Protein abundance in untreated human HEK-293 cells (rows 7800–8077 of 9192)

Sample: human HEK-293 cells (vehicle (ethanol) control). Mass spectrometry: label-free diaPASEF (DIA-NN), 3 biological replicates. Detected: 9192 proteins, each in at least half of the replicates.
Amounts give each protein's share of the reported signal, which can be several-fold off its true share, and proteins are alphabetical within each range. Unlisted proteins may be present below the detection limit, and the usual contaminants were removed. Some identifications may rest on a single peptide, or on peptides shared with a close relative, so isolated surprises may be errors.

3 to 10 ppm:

| gene | name |
| --- | --- |
| ABCC10 | ATP-binding cassette sub-family C member 10 |
| ABCC5 | ATP-binding cassette sub-family C member 5 |
| ACTN2 | Alpha-actinin-2 |
| ACTR3B | Actin-related protein 3B |
| AFTPH | Aftiphilin |
| AKAP5 | A-kinase anchor protein 5 |
| ALDH1L1 | Cytosolic 10-formyltetrahydrofolate dehydrogenase |
| ANKIB1 | Ankyrin repeat and IBR domain-containing protein 1 |
| ANKRD11 | Ankyrin repeat domain-containing protein 11 |
| ANKS6 | Ankyrin repeat and SAM domain-containing protein 6 |
| AP4E1 | AP-4 complex subunit epsilon-1 |
| AP5M1 | AP-5 complex subunit mu-1 |
| ARC | Activity-regulated cytoskeleton-associated protein |
| ARHGAP26 | Rho GTPase-activating protein 26 |
| ARL10 | ADP-ribosylation factor-like protein 10 |
| ARL13B | ADP-ribosylation factor-like protein 13B |
| ASPHD2 | Aspartate beta-hydroxylase domain-containing protein 2 |
| ASTE1 | Single-strand DNA endonuclease ASTE1 |
| ATG4D | Cysteine protease ATG4D |
| ATXN1L | Ataxin-1-like |
| B4GALT4 | Beta-1,4-galactosyltransferase 4 |
| BMAL1 | Basic helix-loop-helix ARNT-like protein 1 |
| BORA | Protein aurora borealis |
| BRMS1 | Breast cancer metastasis-suppressor 1 |
| BTRC | F-box/WD repeat-containing protein 1A |
| C2orf68 | UPF0561 protein C2orf68 |
| C6orf136 | Uncharacterized protein C6orf136 |
| CABLES1 | CDK5 and ABL1 enzyme substrate 1 |
| CABLES2 | CDK5 and ABL1 enzyme substrate 2 |
| CAMK2B | Calcium/calmodulin-dependent protein kinase type II subunit beta |
| CAPG | Macrophage-capping protein |
| CAPN15 | Calpain-15 |
| CARD8 | Caspase recruitment domain-containing protein 8 |
| CAV2 | Caveolin-2 |
| CCDC90B | Coiled-coil domain-containing protein 90B, mitochondrial |
| CDCA4 | Cell division cycle-associated protein 4 |
| CDCA7 | Cell division cycle-associated protein 7 |
| CDK11B | Cyclin-dependent kinase 11B |
| CDKN1A | Cyclin-dependent kinase inhibitor 1 |
| CDKN3 | Cyclin-dependent kinase inhibitor 3 |
| CEBPZOS | Protein CEBPZOS |
| CEP152 | Centrosomal protein of 152 kDa |
| CEP85L | Centrosomal protein of 85 kDa-like |
| CMPK2 | UMP-CMP kinase 2, mitochondrial |
| CNST | Consortin |
| CNTNAP1 | Contactin-associated protein 1 |
| CORO2B | Coronin-2B |
| CTBS | Di-N-acetylchitobiase |
| CTDNEP1 | CTD nuclear envelope phosphatase 1 |
| CTSH | Pro-cathepsin H |
| CUL9 | Cullin-9 |
| CYP7B1 | Cytochrome P450 7B1 |
| DAAM1 | Disheveled-associated activator of morphogenesis 1 |
| DALRD3 | DALR anticodon-binding domain-containing protein 3 |
| DCAF4 | DDB1- and CUL4-associated factor 4 |
| DCLK2 | Serine/threonine-protein kinase DCLK2 |
| DENND1B | DENN domain-containing protein 1B |
| DEPDC5 | GATOR1 complex protein DEPDC5 |
| DEPTOR | DEP domain-containing mTOR-interacting protein |
| DGKH | Diacylglycerol kinase eta |
| DGKZ | Diacylglycerol kinase zeta |
| DHRSX | Polyprenol dehydrogenase |
| DMWD | Dystrophia myotonica WD repeat-containing protein |
| DNAJB5 | DnaJ homolog subfamily B member 5 |
| DNAJC14 | DnaJ homolog subfamily C member 14 |
| EFCAB14 | EF-hand calcium-binding domain-containing protein 14 |
| EFNB2 | Ephrin-B2 |
| ESRP2 | Epithelial splicing regulatory protein 2 |
| FADS3 | Fatty acid desaturase 3 |
| FAM185A | Protein FAM185A |
| FANCE | Fanconi anemia group E protein |
| FAT1 | Protocadherin Fat 1 |
| FBXO2 | F-box only protein 2 |
| FBXW2 | F-box/WD repeat-containing protein 2 |
| FBXW5 | F-box/WD repeat-containing protein 5 |
| FGFR1 | Fibroblast growth factor receptor 1 |
| FOXG1 | Forkhead box protein G1 |
| FOXL2 | Forkhead box protein L2 |
| FRMD6 | FERM domain-containing protein 6 |
| FUT11 | GDP-fucose protein O-fucosyltransferase 4 |
| GAL | Galanin peptides |
| GALNT10 | Polypeptide N-acetylgalactosaminyltransferase 10 |
| GIPC2 | PDZ domain-containing protein GIPC2 |
| GNA12 | Guanine nucleotide-binding protein subunit alpha-12 |
| GRM1 | Metabotropic glutamate receptor 1 |
| GZF1 | GDNF-inducible zinc finger protein 1 |
| HACD1 | Very-long-chain (3R)-3-hydroxyacyl-CoA dehydratase 1 |
| HECW2 | E3 ubiquitin-protein ligase HECW2 |
| HERPUD2 | Homocysteine-responsive endoplasmic reticulum-resident ubiquitin-like domain member 2 protein |
| HEY1 | Hairy/enhancer-of-split related with YRPW motif protein 1 |
| HOXA11 | Homeobox protein Hox-A11 |
| HOXA5 | Homeobox protein Hox-A5 |
| HOXC4 | Homeobox protein Hox-C4 |
| HOXC9 | Homeobox protein Hox-C9 |
| HPCAL4 | Hippocalcin-like protein 4 |
| HPS1 | BLOC-3 complex member HPS1 |
| ID3 | DNA-binding protein inhibitor ID-3 |
| IFNGR1 | Interferon gamma receptor 1 |
| IGSF8 | Immunoglobulin superfamily member 8 |
| IL17RA | Interleukin-17 receptor A |
| ING1 | Inhibitor of growth protein 1 |
| ING2 | Inhibitor of growth protein 2 |
| IPPK | Inositol-pentakisphosphate 2-kinase |
| IRS1 | Insulin receptor substrate 1 |
| ITPKC | Inositol-trisphosphate 3-kinase C |
| ITPRIPL1 | Inositol 1,4,5-trisphosphate receptor-interacting protein-like 1 |
| JMJD7 | Bifunctional peptidase and (3S)-lysyl hydroxylase JMJD7 |
| JUNB | Transcription factor JunB |
| KATNBL1 | KATNB1-like protein 1 |
| KBTBD4 | Kelch repeat and BTB domain-containing protein 4 |
| KCNK1 | Potassium channel subfamily K member 1 |
| KCTD2 | BTB/POZ domain-containing protein KCTD2 |
| KIAA0586 | Protein TALPID3 |
| KIAA1549 | UPF0606 protein KIAA1549 |
| KIAA1586 | E3 SUMO-protein ligase KIAA1586 |
| KIAA1958 | Uncharacterized protein KIAA1958 |
| KIZ | Centrosomal protein kizuna |
| KLHDC2 | Kelch domain-containing protein 2 |
| KLRG2 | Killer cell lectin-like receptor subfamily G member 2 |
| KMT5A | N-lysine methyltransferase KMT5A |
| KMT5C | Histone-lysine N-methyltransferase KMT5C |
| LDOC1 | Protein LDOC1 |
| LRIG3 | Leucine-rich repeats and immunoglobulin-like domains protein 3 |
| LRP6 | Low-density lipoprotein receptor-related protein 6 |
| LRP8 | Low-density lipoprotein receptor-related protein 8 |
| LRRC28 | Leucine-rich repeat-containing protein 28 |
| LSR | Lipolysis-stimulated lipoprotein receptor |
| LYST | Lysosomal-trafficking regulator |
| MACIR | Macrophage immunometabolism regulator |
| MAN2B2 | Epididymis-specific alpha-mannosidase |
| MAPK8IP3 | C-Jun-amino-terminal kinase-interacting protein 3 |
| MBD4 | Methyl-CpG-binding domain protein 4 |
| MCM8 | DNA helicase MCM8 |
| MCRIP2 | MAPK regulated corepressor interacting protein 2 |
| MEIS3P2 | Putative homeobox protein Meis3-like 2 |
| MFSD1 | Lysosomal dipeptide transporter MFSD1 |
| MICAL2 | [F-actin]-monooxygenase MICAL2 |
| MID2 | Probable E3 ubiquitin-protein ligase MID2 |
| MIGA2 | Mitoguardin 2 |
| MLF1 | Myeloid leukemia factor 1 |
| MLLT6 | Protein AF-17 |
| MOCS1 | Molybdenum cofactor biosynthesis protein 1 |
| MORC4 | MORC family CW-type zinc finger protein 4 |
| MPND | MPN domain-containing protein |
| NAB1 | NGFI-A-binding protein 1 |
| NCOA1 | Nuclear receptor coactivator 1 |
| NDUFAF8 | NADH dehydrogenase [ubiquinone] 1 alpha subcomplex assembly factor 8 |
| NEB | Nebulin |
| NEIL2 | Endonuclease 8-like 2 |
| NEIL3 | Endonuclease 8-like 3 |
| NEK2 | Serine/threonine-protein kinase Nek2 |
| NINL | Ninein-like protein |
| NIPA2 | Magnesium transporter NIPA2 |
| NKAPD1 | Uncharacterized protein NKAPD1 |
| NKX2-1 | Homeobox protein Nkx-2.1 |
| NLGN1 | Neuroligin-1 |
| NRBP2 | Nuclear receptor-binding protein 2 |
| NYNRIN | Protein NYNRIN |
| OSBP2 | Oxysterol-binding protein 2 |
| PABPC4L | Polyadenylate-binding protein 4-like |
| PACS2 | Phosphofurin acidic cluster sorting protein 2 |
| PARP14 | Protein mono-ADP-ribosyltransferase PARP14 |
| PARP9 | Protein mono-ADP-ribosyltransferase PARP9 |
| PAX3 | Paired box protein Pax-3 |
| PDE5A | cGMP-specific 3',5'-cyclic phosphodiesterase |
| PDPN | Podoplanin |
| PERP | p53 apoptosis effector related to PMP-22 |
| PEX12 | Peroxisome assembly protein 12 |
| PHF1 | PHD finger protein 1 |
| PHLDB1 | Pleckstrin homology-like domain family B member 1 |
| PHLPP1 | PH domain leucine-rich repeat-containing protein phosphatase 1 |
| PHLPP2 | PH domain leucine-rich repeat-containing protein phosphatase 2 |
| PIGM | GPI alpha-1,4-mannosyltransferase I, catalytic subunit |
| PLD6 | Mitochondrial cardiolipin hydrolase |
| PLEKHH3 | Pleckstrin homology domain-containing family H member 3 |
| PLEKHJ1 | Pleckstrin homology domain-containing family J member 1 |
| PLEKHM1 | Pleckstrin homology domain-containing family M member 1 |
| POLI | DNA polymerase iota |
| POMT2 | Protein O-mannosyl-transferase 2 |
| PPFIA2 | Liprin-alpha-2 |
| PPM1D | Protein phosphatase 1D |
| PPP1R35 | Protein phosphatase 1 regulatory subunit 35 |
| PPRC1 | Peroxisome proliferator-activated receptor gamma coactivator-related protein 1 |
| PRELID1 | PRELI domain-containing protein 1, mitochondrial |
| PRELID3B | PRELI domain containing protein 3B |
| PRR5 | Proline-rich protein 5 |
| PSD3 | PH and SEC7 domain-containing protein 3 |
| PTP4A2 | Protein tyrosine phosphatase type IVA 2 |
| QPCT | Glutaminyl-peptide cyclotransferase |
| RAC2 | Ras-related C3 botulinum toxin substrate 2 |
| RAD51D | DNA repair protein RAD51 homolog 4 |
| RAP1GAP | Rap1 GTPase-activating protein 1 |
| RAPGEF5 | Rap guanine nucleotide exchange factor 5 |
| RELL1 | RELT-like protein 1 |
| RIMKLB | Beta-citrylglutamate synthase B |
| SAMD4A | Protein Smaug homolog 1 |
| SDHAF3 | Succinate dehydrogenase assembly factor 3, mitochondrial |
| SECISBP2L | Selenocysteine insertion sequence-binding protein 2-like |
| SERPINE2 | Glia-derived nexin |
| SETD1B | Histone-lysine N-methyltransferase SETD1B |
| SGCB | Beta-sarcoglycan |
| SGSH | N-sulphoglucosamine sulphohydrolase |
| SLC10A7 | Sodium/bile acid cotransporter 7 |
| SLC19A2 | Thiamine transporter 1 |
| SLC20A2 | Sodium-dependent phosphate transporter 2 |
| SLC22A5 | Organic cation/carnitine transporter 2 |
| SLC25A51 | Mitochondrial nicotinamide adenine dinucleotide transporter SLC25A51 |
| SLC26A6 | Solute carrier family 26 member 6 |
| SLC27A6 | Long-chain fatty acid transport protein 6 |
| SLC44A5 | Choline transporter-like protein 5 |
| SLX4 | Structure-specific endonuclease subunit SLX4 |
| SMIM1 | Small integral membrane protein 1 |
| SMYD4 | Protein-lysine N-methyltransferase SMYD4 |
| SNCB | Beta-synuclein |
| SNX13 | Sorting nexin-13 |
| SNX21 | Sorting nexin-21 |
| SNX33 | Sorting nexin-33 |
| SOBP | Sine oculis-binding protein homolog |
| SOX11 | Transcription factor SOX-11 |
| SPPL2B | Signal peptide peptidase-like 2B |
| SPRTN | DNA-dependent metalloprotease SPRTN |
| SREBF2 | Sterol regulatory element-binding protein 2 |
| SSH2 | Protein phosphatase Slingshot homolog 2 |
| STARD10 | START domain-containing protein 10 |
| STRIP2 | Striatin-interacting protein 2 |
| STYX | Serine/threonine/tyrosine-interacting protein |
| TAB3 | TGF-beta-activated kinase 1 and MAP3K7-binding protein 3 |
| TADA2A | Transcriptional adapter 2-alpha |
| TBC1D31 | TBC1 domain family member 31 |
| TCHP | Trichoplein keratin filament-binding protein |
| TENT4A | Terminal nucleotidyltransferase 4A |
| TGFB1I1 | Transforming growth factor beta-1-induced transcript 1 protein |
| TIGD5 | Tigger transposable element-derived protein 5 |
| TIMP3 | Metalloproteinase inhibitor 3 |
| TMEM106C | Transmembrane protein 106C |
| TMEM132E | Transmembrane protein 132E |
| TMEM141 | Transmembrane protein 141 |
| TMEM163 | Transmembrane protein 163 |
| TMEM183A | Transmembrane protein 183A |
| TMEM59 | Transmembrane protein 59 |
| TMEM63A | Mechanosensitive cation channel TMEM63A |
| TMEM67 | Meckelin |
| TNIP2 | TNFAIP3-interacting protein 2 |
| TNRC18 | Trinucleotide repeat-containing gene 18 protein |
| TOP1MT | DNA topoisomerase I, mitochondrial |
| TRIM13 | E3 ubiquitin-protein ligase TRIM13 |
| TRIM21 | E3 ubiquitin-protein ligase TRIM21 |
| TRIM58 | E3 ubiquitin-protein ligase TRIM58 |
| TRPM4 | Transient receptor potential cation channel subfamily M member 4 |
| TTC8 | Tetratricopeptide repeat protein 8 |
| TXLNB | Beta-taxilin |
| UBTD2 | Ubiquitin domain-containing protein 2 |
| UNC5B | Netrin receptor UNC5B |
| WDR17 | WD repeat-containing protein 17 |
| WDR62 | WD repeat-containing protein 62 |
| ZC3H12C | Probable ribonuclease ZC3H12C |
| ZDBF2 | DBF4-type zinc finger-containing protein 2 |
| ZEB2 | Zinc finger E-box-binding homeobox 2 |
| ZFP1 | Zinc finger protein 1 homolog |
| ZGRF1 | 5'-3' DNA helicase ZGRF1 |
| ZKSCAN4 | Zinc finger protein with KRAB and SCAN domains 4 |
| ZNF107 | Zinc finger protein 107 |
| ZNF296 | Zinc finger protein 296 |
| ZNF358 | Zinc finger protein 358 |
| ZNF446 | Zinc finger protein 446 |
| ZNF529 | Zinc finger protein 529 |
| ZNF584 | Zinc finger protein 584 |
| ZNF594 | Zinc finger protein 594 |
| ZNF616 | Zinc finger protein 616 |
| ZNF646 | Zinc finger protein 646 |
| ZNF652 | Zinc finger protein 652 |
| ZNF770 | Zinc finger protein 770 |
| ZNF773 | Zinc finger protein 773 |
| ZNF865 | Zinc finger protein 865 |
| ZNFX1 | NFX1-type zinc finger-containing protein 1 |
| ZNRF1 | E3 ubiquitin-protein ligase ZNRF1 |
| ZRANB3 | DNA annealing helicase and endonuclease ZRANB3 |
| ZSCAN21 | Zinc finger and SCAN domain-containing protein 21 |